== Mouse left ventricle 6 days after AAV9-TEV-induced titin cleavage versus AAV9-GFP control ==

Knock-in mice carrying a TEV protease cleavage site in titin's elastic I-band region were injected with AAV9 vectors that express TEV protease from a cardiac troponin T promoter. In the heart muscle cells the protease cuts titin's spring, which abruptly removes much of the cell's passive stiffness and elastic recoil. Control mice received an AAV9-GFP vector. Left ventricles were compared six days after injection; the cleavage group was homozygous for the site, and the controls combined homozygous and heterozygous mice.

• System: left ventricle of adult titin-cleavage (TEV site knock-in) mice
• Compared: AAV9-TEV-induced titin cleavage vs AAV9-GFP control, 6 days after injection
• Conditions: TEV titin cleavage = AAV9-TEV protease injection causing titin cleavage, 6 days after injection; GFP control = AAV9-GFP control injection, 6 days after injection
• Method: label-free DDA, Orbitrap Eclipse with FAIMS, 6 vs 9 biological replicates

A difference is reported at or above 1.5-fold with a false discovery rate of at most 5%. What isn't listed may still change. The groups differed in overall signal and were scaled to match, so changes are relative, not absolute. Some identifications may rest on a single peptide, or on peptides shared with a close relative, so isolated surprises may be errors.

Of 4064 proteins compared, 96 were higher and 44 lower in “TEV titin cleavage” than in “GFP control”.

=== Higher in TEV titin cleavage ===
Tenascin (Tnc) [Q80YX1]: 48×, q=0.0001; Plasminogen activator inhibitor 1 (Serpine1) [G5E899]: 28×, q=0.0006; Xin actin-binding repeat-containing protein 2 (Xirp2) [A0A5F8MPR4]: 22×, q=0.0001; Nebulin-related-anchoring protein (Nrap) [Q80XB4]: 18×, q=0.0001; Collagen alpha-1(VIII) chain (Col8a1) [Q00780]: 16×, q=0.007; Clusterin (Clu) [Q06890]: 14×, q=0.009; Beta-mannosidase (Manba) [A0A0R4J092]: 13×, q=0.03; Reticulon-4 (Rtn4) [Q99P72]: 11×, q=0.0001; Reticulocalbin-3 (Rcn3) [Q8BH97]: 10×, q=0.03; DnaJ homolog subfamily B member 4 (Dnajb4) [Q9D832]: 10×, q=0.001; Ankyrin repeat domain-containing protein 1 (Ankrd1) [Q9CR42]: 8.6×, q=0.01; Thrombospondin-4 (Thbs4) [Q9Z1T2]: 8.4×, q=0.04; DNA-dependent protein kinase catalytic subunit (Prkdc) [P97313]: 7.7×, q=0.01; Myosin-7 (Myh7) [Q91Z83]: 7.6×, q=0.03; Fibulin-2 (Fbln2) [P37889]: 7.2×, q=0.005; Nestin (Nes) [Q6P5H2]: 7.1×, q=0.001; Retinal dehydrogenase 2 (Aldh1a2) [Q62148]: 7.1×, q=0.0004; 1-phosphatidylinositol 4,5-bisphosphate phosphodiesterase gamma-2 (Plcg2) [Q8CIH5]: 6.4×, q=0.03; Periostin (Postn) [Q62009]: 6.4×, q=0.009; Leukocyte elastase inhibitor A (Serpinb1a) [Q9D154]: 5.8×, q=0.009; Protein enabled homolog (Enah) [A0A0A6YW06]: 5.5×, q=0.001; E3 ubiquitin-protein ligase TRIM47 (Trim47) [Q8C0E3]: 5.4×, q=0.0005; Xin actin-binding repeat-containing protein 1 (Xirp1) [A0A571BDS0]: 5.4×, q=0.0003; Collagen alpha-1(I) chain (Col1a1) [P11087]: 5.2×, q=0.05; Kelch-like protein 40 (Klhl40) [A0A0R4J166]: 5.1×, q=0.003; Four and a half LIM domains protein 1 (Fhl1) [A2AEX6]: 4.9×, q=0.03; Serine/threonine/tyrosine-interacting-like protein 2 (Styxl2) [Q148W8]: 4.6×, q=0.03; Macrophage scavenger receptor types I and II (Msr1) [P30204]: 4.6×, q=0.02; Kelch-like protein 41 (Klhl41) [A2AUC9]: 4.6×, q=0.0001; Amino acid transporter heavy chain SLC3A2 (Slc3a2) [P10852]: 4.6×, q=0.03.
Splicing factor 3B subunit 1 (Sf3b1) [G5E866]: 4.4×, q=0.0001; RBR-type E3 ubiquitin transferase (Arih1) [H9KV21]: 4.1×, q=0.03; Heat shock protein beta-7 (Hspb7) [P35385]: 4.1×, q=0.0003; WD repeat and FYVE domain-containing protein 1 (Wdfy1) [E9Q4P1]: 4×, q=0.03; Filamin-C (Flnc) [Q8VHX6]: 3.7×, q=0.0001; Dynein axonemal heavy chain 8 (Dnah8) [Q91XQ0]: 3.7×, q=0.003; Chloride intracellular channel protein (Clic5) [A0A668KLB7]: 3.5×, q=0.002; E3 ubiquitin-protein ligase TRIM35 (Trim35) [Q8C006]: 3.5×, q=0.03; Nardilysin (Nrdc) [Q8BHG1]: 3.5×, q=0.02; Follistatin-related protein 1 (Fstl1) [Q62356]: 3.5×, q=0.03; Plastin-2 (Lcp1) [Q61233]: 3.4×, q=0.001; C-type mannose receptor 2 (Mrc2) [Q64449]: 3.2×, q=0.004; Paralemmin A kinase anchor protein (Pakap) [F7AA26]: 3.2×, q=0.0003; Argininosuccinate synthase (Ass1) [P16460]: 3.1×, q=0.03; Heat shock protein beta-1 (Hspb1) [P14602]: 3.1×, q=0.001; Peptidyl-prolyl cis-trans isomerase C (Ppic) [P30412]: 3.1×, q=0.03; Osteonectin (Sparc) [A0A1L1SSH9]: 3.1×, q=0.03; Myosin XVIIIb (Myo18b) [E9PV66]: 2.9×, q=0.001; Sorbin and SH3 domain-containing protein 2 (Sorbs2) [A0A0R4J1T1]: 2.8×, q=0.009; Rab3 GTPase-activating protein non-catalytic subunit (Rab3gap2) [A0A0A6YWM5]: 2.8×, q=0.03; Multifunctional procollagen lysine hydroxylase and glycosyltransferase LH3 (Plod3) [Q9R0E1]: 2.8×, q=0.03; Prolyl 4-hydroxylase subunit alpha-1 (P4ha1) [Q60715]: 2.8×, q=0.03; Spartin (Spart) [Q8R1X6]: 2.8×, q=0.03; Sequestosome-1 (Sqstm1) [D3YZJ1]: 2.7×, q=0.02; Sterol-4-alpha-carboxylate 3-dehydrogenase, decarboxylating (Nsdhl) [Q9R1J0]: 2.7×, q=0.02; CTP synthase 1 (Ctps1) [P70698]: 2.6×, q=0.03; Tubulin--tyrosine ligase-like protein 12 (Ttll12) [Q3UDE2]: 2.6×, q=0.01; Major vault protein (Mvp) [E9Q3X0]: 2.6×, q=0.007; Ubiquitin carboxyl-terminal hydrolase (Usp4) [A0A0A6YW28]: 2.6×, q=0.007; Ataxin-10 (Atxn10) [P28658]: 2.4×, q=0.03.
Serpin H1 (Serpinh1) [P19324]: 2.3×, q=0.0004; Rab3 GTPase-activating protein catalytic subunit (Rab3gap1) [Q80UJ7]: 2.3×, q=0.03; Procollagen galactosyltransferase 1 (Colgalt1) [Q8K297]: 2.3×, q=0.04; Rho guanine nucleotide exchange factor 10-like protein (Arhgef10l) [A2AWP8]: 2.3×, q=0.05; Alpha-crystallin B chain (Cryab) [P23927]: 2.3×, q=0.0005; Coactosin-like protein (Cotl1) [Q9CQI6]: 2.2×, q=0.03; Cathepsin B (Ctsb) [P10605]: 2.2×, q=0.009; Dystonin (Dst) [S4R1P5]: 2.2×, q=0.007; Large ribosomal subunit protein uL3 (Rpl3) [P27659]: 2.2×, q=0.03; Desmin (Des) [P31001]: 2.1×, q=0.004; Mitogen-activated protein kinase kinase kinase 20 (Map3k20) [Q9ESL4]: 2.1×, q=0.007; 26S proteasome non-ATPase regulatory subunit 1 (Psmd1) [Q3TXS7]: 2.1×, q=0.03; ATP-dependent 6-phosphofructokinase (Pfkp) [Q8C605]: 2×, q=0.03; Catechol O-methyltransferase (Comt) [O88587]: 2×, q=0.03; Chondroitin sulfate proteoglycan 4 (Cspg4) [Q8VHY0]: 2×, q=0.03; Exportin-2 (Cse1l) [Q9ERK4]: 1.9×, q=0.04; Carboxypeptidase (Ctsa) [G3X8T3]: 1.8×, q=0.02; Heat shock protein HSP 90-alpha (Hsp90aa1) [P07901]: 1.8×, q=0.03; Nucleophosmin (Npm1) [Q61937]: 1.8×, q=0.03; Moesin (Msn) [P26041]: 1.7×, q=0.004; Protein disulfide-isomerase A6 (Pdia6) [Q3TML0]: 1.7×, q=0.03; Cofilin, non-muscle isoform (Cfl1) [A0A494B9A7]: 1.6×, q=0.03; 26S proteasome non-ATPase regulatory subunit 2 (Psmd2) [Q8VDM4]: 1.6×, q=0.03.

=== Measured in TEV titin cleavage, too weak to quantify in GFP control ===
Ankyrin repeat domain-containing protein 2 (Ankrd2) [A0A494B9J0]: 6/6 replicates; Cytoplasmic dynein 1 intermediate chain 1 (Dync1i1) [Q3TYJ3]: 6/6 replicates; Nicotinamide riboside kinase 2 (Nmrk2) [Q9D7C9]: 6/6 replicates; Poly(rC)-binding protein 4 (Pcbp4) [A0A087WPG7]: 5/6 replicates; Protein NDRG4 (Ndrg4) [A0A1D5RMH3]: 6/6 replicates; Protein phosphatase 1E (Ppm1e) [Q80TL0]: 5/6 replicates; Signal transducing adapter molecule 2 (Stam2) [O88811]: 5/6 replicates; Lanosterol 14-alpha demethylase (Cyp51a1) [Q8K0C4]: 6/6 replicates; Src substrate cortactin (Cttn) [Q60598]: 5/6 replicates; Protein Shroom3 (Shroom3) [A0A0R4J1H8]: 5/6 replicates; Exostosin-1 (Ext1) [P97464]: 5/6 replicates; Interleukin-1 (Il1rn) [Q3TBV5]: 5/6 replicates; Nck-associated protein 1-like (Nckap1l) [Q8K1X4]: 6/6 replicates.

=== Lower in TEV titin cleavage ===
Perilipin-2 (Plin2) [P43883]: 10×, q=0.0002; Large ribosomal subunit protein mL50 (Mrpl50) [Q8VDT9]: 8×, q=0.02; Mitochondrial 10-formyltetrahydrofolate dehydrogenase (Aldh1l2) [Q8K009]: 7.5×, q=0.02; Small ribosomal subunit protein bS18m (Mrps18c) [Q8R2L5]: 6.3×, q=0.009; ATP-binding cassette sub-family C member 9 (Abcc9) [E9PUE8]: 3.9×, q=0.01; Required for meiotic nuclear division protein 1 homolog (Rmnd1) [Q8CI78]: 3.7×, q=0.01; Protein-glucosylgalactosylhydroxylysine glucosidase (Pgghg) [Q8BP56]: 3.7×, q=0.04; Choline-specific glycerophosphodiester phosphodiesterase (Enpp6) [D3YU63]: 3.7×, q=0.03; Glutamyl-tRNA(Gln) amidotransferase subunit A, mitochondrial (Qrsl1) [Q9CZN8]: 3.6×, q=0.02; Carboxylesterase 1D (Ces1d) [Q8VCT4]: 3.2×, q=0.003; Calpain-5 (Capn5) [O08688]: 3.2×, q=0.02; Membrane-associated phosphatidylinositol transfer protein 2 (Pitpnm2) [E9PYJ7]: 3.2×, q=0.01; PDZ and LIM domain protein 7 (Pdlim7) [Q3TJD7]: 2.9×, q=0.05; Beta-1,4-glucuronyltransferase 1 (B4gat1) [Q8BWP8]: 2.8×, q=0.03; N-fatty-acyl-amino acid synthase/hydrolase PM20D1 (Pm20d1) [Q8C165]: 2.6×, q=0.03; Protein-L-isoaspartate O-methyltransferase (Pcmt1) [E0CYV0]: 2.6×, q=0.02.
D-glutamate cyclase, mitochondrial (Dglucy) [E9QMK9]: 2.5×, q=0.02; Methanethiol oxidase (Selenbp1) [P17563]: 2.4×, q=0.02; Large ribosomal subunit protein bL12m (Mrpl12) [Q9DB15]: 2.4×, q=0.04; Myomesin 2 (Myom2) [Q14BI5]: 2.3×, q=0.0003; Ras-related protein Rab-3A (Rab3a) [P63011]: 2.2×, q=0.04; Protoporphyrinogen oxidase (Ppox) [P51175]: 2.2×, q=0.05; Glycerophosphocholine phosphodiesterase GPCPD1 (Gpcpd1) [Q8C0L9]: 2.1×, q=0.03; Aspartate--tRNA ligase, mitochondrial (Dars2) [Q8BIP0]: 2.1×, q=0.04; Integrin beta-1-binding protein 2 (Itgb1bp2) [Q9R000]: 2×, q=0.04; Isochorismatase domain-containing protein 2A (Isoc2a) [P85094]: 2×, q=0.03; Fat storage-inducing transmembrane protein 1 (Fitm1) [Q91V79]: 2×, q=0.03; Basal cell adhesion molecule (Bcam) [Q9R069]: 1.9×, q=0.02; Acetyl-coenzyme A synthetase 2-like, mitochondrial (Acss1) [Q99NB1]: 1.9×, q=0.03; Very low-density lipoprotein receptor (Vldlr) [F8WGI9]: 1.9×, q=0.03; NADH dehydrogenase [ubiquinone] 1 alpha subcomplex assembly factor 4 (Ndufaf4) [Q9D1H6]: 1.9×, q=0.03; Carnitine O-acetyltransferase (Crat) [H7BX88]: 1.8×, q=0.02.
Ubiquinone biosynthesis protein (Coq9) [F6SFF5]: 1.8×, q=0.009; Aldehyde dehydrogenase, mitochondrial (Aldh2) [P47738]: 1.7×, q=0.008; Creatine kinase M-type (Ckm) [P07310]: 1.7×, q=0.007; Sulfide:quinone oxidoreductase, mitochondrial (Sqor) [Q9R112]: 1.6×, q=0.02; NADH dehydrogenase [ubiquinone] iron-sulfur protein 2, mitochondrial (Ndufs2) [Q91WD5]: 1.6×, q=0.04; Solute carrier family 2, facilitated glucose transporter member 4 (Slc2a4) [P14142]: 1.6×, q=0.007; Complex I assembly factor ACAD9, mitochondrial (Acad9) [Q8JZN5]: 1.6×, q=0.03; Ornithine aminotransferase, mitochondrial (Oat) [P29758]: 1.6×, q=0.05; NADH dehydrogenase [ubiquinone] iron-sulfur protein 8, mitochondrial (Ndufs8) [Q8K3J1]: 1.6×, q=0.04.

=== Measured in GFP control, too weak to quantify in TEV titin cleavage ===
1-acyl-sn-glycerol-3-phosphate acyltransferase beta (Agpat2) [Q8K3K7]: 9/9 replicates; Protein FAM234A (Fam234a) [Q8C0Z1]: 8/9 replicates; Nuclear pore complex protein Nup54 (Nup54) [Q8BTS4]: 8/9 replicates.

Matrix and fibroblast-activation proteins rise strongly, including tenascin-C, periostin, collagens I and VIII, fibulin-2, thrombospondin-4 and plasminogen activator inhibitor 1. So do stress-responsive sarcomere and intercalated-disc proteins such as Xirp1/2, Nrap, Ankrd1, Ankrd2 and beta-myosin (Myh7). Several mitochondrial ribosomal and metabolic proteins are lower.